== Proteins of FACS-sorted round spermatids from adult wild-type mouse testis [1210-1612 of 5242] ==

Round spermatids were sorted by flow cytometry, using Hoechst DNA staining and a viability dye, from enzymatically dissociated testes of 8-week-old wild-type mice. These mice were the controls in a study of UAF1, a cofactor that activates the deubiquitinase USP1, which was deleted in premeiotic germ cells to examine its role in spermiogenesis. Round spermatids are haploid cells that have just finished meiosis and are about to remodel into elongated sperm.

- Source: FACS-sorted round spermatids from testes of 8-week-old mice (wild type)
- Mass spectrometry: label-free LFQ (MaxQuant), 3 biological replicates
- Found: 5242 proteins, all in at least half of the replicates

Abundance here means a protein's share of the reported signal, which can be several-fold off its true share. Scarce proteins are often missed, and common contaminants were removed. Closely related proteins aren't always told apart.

- Sbds; 0.017%
- Sbno1; 0.017%
- Ehd1; 0.017%
- Tra2a; 0.017%
- Adh5; 0.017%
- Ift81; 0.017%
- Cetn4; 0.017%
- Stt3b; 0.017%
- Serpinb6; 0.017%
- Dab2ip; 0.017%
- Gabarapl2; 0.017%
- Znf207; 0.017%
- Get4; 0.017%
- Eif2s2; 0.017%
- Mcm6; 0.017%
- Sypl1; 0.017%
- Nme8; 0.017%
- Rnf114; 0.017%
- Vps13a; 0.017%
- Agfg1; 0.017%
- Neurl4; 0.017%
- Nxn; 0.017%
- Adk; 0.017%
- Boll; 0.017%
- Nedd8; 0.017%
- Septin10; 0.017%
- Dnajc2; 0.017%
- Rnf213; 0.017%
- Mcrip1; 0.017%
- Ppp1cb; 0.017%
- Mapre3; 0.016%
- Ndufa8; 0.016%
- Dazl; 0.016%
- Pias4; 0.016%
- Znf326; 0.016%
- Smc3; 0.016%
- Sec23a; 0.016%
- Cog5; 0.016%
- Nrdc; 0.016%
- Arl1; 0.016%
- Mtrex; 0.016%
- Ddx20; 0.016%
- Acly; 0.016%
- Hdac6; 0.016%
- Nup98; 0.016%
- Psmg2; 0.016%
- Ttc12; 0.016%
- Vapb; 0.016%
- Rpa2; 0.016%
- Kif3b; 0.016%
- Stt3a; 0.016%
- Erlin1; 0.016%
- Necap1; 0.016%
- Wdr77; 0.016%
- Ociad1; 0.016%
- Tmed4; 0.016%
- Scamp2; 0.016%
- Anp32a; 0.016%
- Cfap70; 0.016%
- Lpp; 0.016%
- Fis1; 0.016%
- Yme1l1; 0.016%
- Usp4; 0.016%
- Eif5b; 0.016%
- Rpl26; 0.016%
- Talpid3; 0.016%
- Rexo2; 0.016%
- Nup210l; 0.016%
- U2af1; 0.016%
- Efhc1; 0.016%
- Atp6v1d; 0.016%
- Hbs1l; 0.016%
- Prpf40a; 0.016%
- Aldh7a1; 0.016%
- Samm50; 0.016%
- Septin7; 0.016%
- Eno3; 0.016%
- Tbcel; 0.016%
- Drg1; 0.016%
- Nampt; 0.016%
- Gnl1; 0.016%
- Alb; 0.016%
- Idi1; 0.016%
- Ttc3; 0.016%
- Actbl2; 0.016%
- Sycp3; 0.016%
- Gnpda2; 0.016%
- Dnph1; 0.016%
- Bclaf1; 0.016%
- Morf4l1; 0.016%
- Tmed3; 0.016%
- Ace; 0.015%
- Paip1; 0.015%
- Asns; 0.015%
- Cstf1; 0.015%
- Tm9sf4; 0.015%
- Lyzl1; 0.015%
- Tbc1d1; 0.015%
- Lzic; 0.015%
- Slain2; 0.015%
- Ift172; 0.015%
- Ndufb5; 0.015%
- Ndufa9; 0.015%
- Ipo7; 0.015%
- Ndufs8; 0.015%
- Fam24a; 0.015%
- Dctn4; 0.015%
- Zng1; 0.015%
- Ccar1; 0.015%
- Ints3; 0.015%
- Nfatc2ip; 0.015%
- Ak7; 0.015%
- Btf3; 0.015%
- Sdhd; 0.015%
- Uncharacterized protein CXorf49 homolog (Q9D454); 0.015%
- Ap2m1; 0.015%
- Smarcc1; 0.015%
- Lrpap1; 0.015%
- Fabp3; 0.015%
- Gcat; 0.015%
- Cavin1; 0.015%
- Tax1bp1; 0.015%
- Ndufa11; 0.015%
- Tbcc; 0.015%
- Mff; 0.015%
- Wnk1; 0.015%
- Mapkbp1; 0.015%
- Higd1a; 0.015%
- Ift57; 0.015%
- Slc3a2; 0.015%
- Birc6; 0.015%
- Rrm1; 0.015%
- Pfn3; 0.015%
- Sdf4; 0.015%
- Calr3; 0.015%
- Septin2; 0.015%
- Atp5mj; 0.015%
- Chd6; 0.015%
- Smco2; 0.015%
- Cog6; 0.015%
- Eif4b; 0.015%
- Ddx56; 0.015%
- Ester hydrolase C11orf54 homolog (Q91V76); 0.015%
- Prpf6; 0.015%
- Rps29; 0.015%
- Nt5c2; 0.015%
- Fbxw5; 0.015%
- Rab5c; 0.015%
- Dcaf7; 0.015%
- Oxct1; 0.015%
- Golga5; 0.015%
- Mcm3; 0.015%
- Nup93; 0.015%
- Rnpep; 0.015%
- Scaf4; 0.015%
- Etfb; 0.015%
- Aptx; 0.015%
- Stim1; 0.015%
- Arih2; 0.015%
- Nxf1; 0.015%
- Spag1; 0.015%
- Gatd3; 0.015%
- Lbr; 0.015%
- Top1; 0.014%
- Ube2h; 0.014%
- Vps4a; 0.014%
- Pitpna; 0.014%
- Snx3; 0.014%
- Ptgr1; 0.014%
- Gtsf1l; 0.014%
- Cfap300; 0.014%
- Ndufa2; 0.014%
- Dnajc10; 0.014%
- Crisp2; 0.014%
- Pdxdc1; 0.014%
- Art3; 0.014%
- Retreg2; 0.014%
- Pnn; 0.014%
- Mob1b/Mob1a; 0.014%
- Fbxo7; 0.014%
- Ndufb4; 0.014%
- Dpy30; 0.014%
- Atp1b3; 0.014%
- Actr3; 0.014%
- Tbc1d15; 0.014%
- Snx27; 0.014%
- Saal1; 0.014%
- Sec31a; 0.014%
- Tkt; 0.014%
- Ppp2r5c; 0.014%
- Atxn3; 0.014%
- Sart3; 0.014%
- Slc25a5; 0.014%
- Map2k2; 0.014%
- Tcea2; 0.014%
- Mcm7; 0.014%
- Scfd1; 0.014%
- Ndufa4; 0.014%
- Pam16; 0.014%
- Ppp4c; 0.014%
- Chid1; 0.014%
- Raver1; 0.014%
- Ndufs2; 0.014%
- Pfdn6; 0.014%
- Thnsl1; 0.014%
- Rsph3b/Rsph3a; 0.014%
- Dnm1l; 0.014%
- Atg3; 0.014%
- Tm9sf1; 0.014%
- Acaa2; 0.014%
- Oscp1; 0.014%
- Blmh; 0.014%
- Actr10; 0.014%
- Smarcc2; 0.014%
- Dmxl2; 0.014%
- Nolc1; 0.014%
- Rps23; 0.014%
- Arglu1; 0.014%
- Cpsf4; 0.014%
- Ndufs6; 0.014%
- Mgat4d; 0.014%
- Eps15; 0.014%
- Ndufc2; 0.014%
- Nomo1; 0.014%
- Hdgfl2; 0.014%
- Otub2; 0.014%
- Hddc2; 0.014%
- Nmt1; 0.014%
- Rab4b; 0.014%
- Rad23a; 0.014%
- Lypla1; 0.014%
- Gnb1; 0.014%
- Nup50; 0.014%
- Dpcd; 0.014%
- Gtf2f1; 0.014%
- Psmf1; 0.014%
- Son; 0.014%
- Vat1; 0.014%
- Med1; 0.014%
- Ncbp2; 0.014%
- Wipi2; 0.014%
- Bbs7; 0.014%
- Timm44; 0.014%
- Asz1; 0.014%
- Cast; 0.014%
- Ppp4r2; 0.014%
- Abat; 0.014%
- Apoo; 0.014%
- Ndufb9; 0.014%
- Rpl38; 0.014%
- Pole3; 0.014%
- Pex14; 0.014%
- Ylpm1; 0.014%
- Tor1aip1; 0.014%
- Ercc2; 0.014%
- Wdr26; 0.013%
- Lypd4; 0.013%
- Acbd3; 0.013%
- Srp9; 0.013%
- Adprs; 0.013%
- Ift43; 0.013%
- Epb41l2; 0.013%
- Phf5a; 0.013%
- Gid8; 0.013%
- Tiprl; 0.013%
- Nsmce1; 0.013%
- Akap4; 0.013%
- Pi4ka; 0.013%
- Ccs; 0.013%
- Psme4; 0.013%
- Mat2a; 0.013%
- Actn4; 0.013%
- Smu1; 0.013%
- Ndrg3; 0.013%
- Hsf5; 0.013%
- Sptan1; 0.013%
- Zdhhc13; 0.013%
- Cryz; 0.013%
- Cpsf2; 0.013%
- Abcf3; 0.013%
- Otud6a; 0.013%
- Ment; 0.013%
- Supt4h1b/Supt4h1a; 0.013%
- Rsph9; 0.013%
- Cherp; 0.013%
- Msn; 0.013%
- Arih1; 0.013%
- Ntpcr; 0.013%
- Mien1; 0.013%
- Nans; 0.013%
- L2hgdh; 0.013%
- Spag16; 0.013%
- Lsm14b; 0.013%
- Asah1; 0.013%
- Cbx5; 0.013%
- Mllt10; 0.013%
- Qki; 0.013%
- Zc3h14; 0.013%
- Eif3e; 0.013%
- Myg1; 0.013%
- Clic1; 0.013%
- Tmed9; 0.013%
- Cdkn2aip; 0.013%
- Por; 0.013%
- Arhgap1; 0.013%
- Qrich1; 0.013%
- Snx5; 0.013%
- Coasy; 0.013%
- Efhd1; 0.013%
- Ap1g1; 0.013%
- Mcat; 0.013%
- U2surp; 0.013%
- Ndufb7; 0.013%
- Cfap61; 0.013%
- Mycbpap; 0.013%
- Smc1a; 0.013%
- Xrcc6; 0.013%
- Tpd52l2; 0.013%
- Acadvl; 0.013%
- Aco1; 0.013%
- Impdh2; 0.013%
- Clta; 0.013%
- Arpp19; 0.013%
- Dbnl; 0.013%
- Nvl; 0.013%
- Cfap20; 0.013%
- Prpf38b; 0.013%
- Tpm4; 0.013%
- Pcyt2; 0.013%
- Nop58; 0.013%
- Zc3h18; 0.013%
- Gapvd1; 0.013%
- Tulp2; 0.013%
- Ranbp3; 0.013%
- Coprs; 0.013%
- Mrpl12; 0.013%
- Vrk3; 0.013%
- Sirt2; 0.013%
- Ddx42; 0.013%
- Ndufa6; 0.013%
- Iscu; 0.012%
- Ecpas; 0.012%
- Usp39; 0.012%
- Dhrs7b; 0.012%
- Syne2; 0.012%
- Smc5; 0.012%
- Ppp6c; 0.012%
- Bcas2; 0.012%
- Tmem205; 0.012%
- Caprin1; 0.012%
- G3bp1; 0.012%
- Yars1; 0.012%
- Abcb6; 0.012%
- Gdpd1; 0.012%
- Pgm2l1; 0.012%
- Ranbp9; 0.012%
- Camsap3; 0.012%
- Abcf2; 0.012%
- Cdc42; 0.012%
- Adam32; 0.012%
- Cad; 0.012%
- Asb9; 0.012%
- Prss50; 0.012%
- Rrbp1; 0.012%
- Gstm6; 0.012%
- Fbl; 0.012%
- Lig3; 0.012%
- Cnpy2; 0.012%
- Cd2bp2; 0.012%
- Ube4a; 0.012%
- Gfpt1; 0.012%
- Ngly1; 0.012%
- Fasn; 0.012%
- Vcpip1; 0.012%
- Ubfd1; 0.012%
- Rbm27; 0.012%
- Aftph; 0.012%
- Stam2; 0.012%
- Metap1; 0.012%
- Glo1; 0.012%
- Fam114a2; 0.012%
- Tusc3; 0.012%
- Sox30; 0.012%
- Cfap52; 0.012%
- Spcs3; 0.012%
- Cops7b; 0.012%
- Sf3b4; 0.012%
- Ndufa3; 0.012%
- Ppil1; 0.012%
- Acbd6; 0.012%
- Amdhd2; 0.012%
- Lmnb2; 0.012%
- Xrn2; 0.012%
- Cpsf6; 0.012%
- Mark2; 0.012%
- Mocs3; 0.012%
- Angel1; 0.012%
- Cul4b; 0.012%
- Trappc4; 0.012%
- Eif2b2; 0.012%
- Stat4; 0.012%
- Memo1; 0.012%
- Tcerg1; 0.012%